# ttr-5 Transthyretin-like protein 5 in Caenorhabditis elegans

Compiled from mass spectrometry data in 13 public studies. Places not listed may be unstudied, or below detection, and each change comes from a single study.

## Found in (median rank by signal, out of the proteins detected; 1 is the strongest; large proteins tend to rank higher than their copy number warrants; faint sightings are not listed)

adult worm — #340 of 1900 (1 study)
dauer larva — #550 of 3100 (1 study)
whole worm — #720 of 1400 (1 study)
whole organism — #1800 of 4000 (4 studies, 700 to 2300)
whole body — #2300 of 5100 (3 studies, 1400 to 2800)
whole animal — #2600 of 5200 (2 studies, 2200 to 3000)

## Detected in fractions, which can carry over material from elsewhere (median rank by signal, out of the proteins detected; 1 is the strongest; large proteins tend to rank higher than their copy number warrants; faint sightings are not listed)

whole-animal lysate, soluble fraction — #530 of 4000 (1 study)

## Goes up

single whole adult Caenorhabditis elegans worms | adult day 10 vs adult day 1 | 10× (n=10)
single whole adult Caenorhabditis elegans worms | adult day 5 vs adult day 1 | 7.2× (n=11)
insoluble fraction of lysate from non-synchronized hsp-17 deletion Caenorhabditis elegans heated at 37 °C | added Sip1 vs no added chaperone | 3.5× (n=4)
whole adult C. elegans worms | day 5 vs day 1 of adulthood, wild type | 2.7× (n=4)
whole adult C. elegans worms | day 15 vs day 1 of adulthood, wild type | 4× (n=4)
whole adult C. elegans worms | daf-2(e1370) vs wild type, both at day 15 of adulthood | 2.3× (n=4)
whole adult Caenorhabditis elegans worms fed E. coli HT115 | tif-1A RNAi vs control RNAi at adult day 12 | 1.5× (n=5)
whole adult Caenorhabditis elegans worms fed E. coli HT115 | adult day 12 vs adult day 2, both control RNAi | 3.2× (n=5)
whole day 5 adult Caenorhabditis elegans worms | rpn-6 RNAi vs empty vector RNAi | quantified only in rpn-6 RNAi (n=3)

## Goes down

single whole aged Caenorhabditis elegans worms | mobility class C vs mobility class A | 4.3× (n=10)
single whole aged Caenorhabditis elegans worms | mobility class C vs mobility class B | 4.6× (n=10)
whole daf-2(e1370) mutant Caenorhabditis elegans larvae | L3 larvae (exiting dauer) vs dauer larvae | 28× (n=3)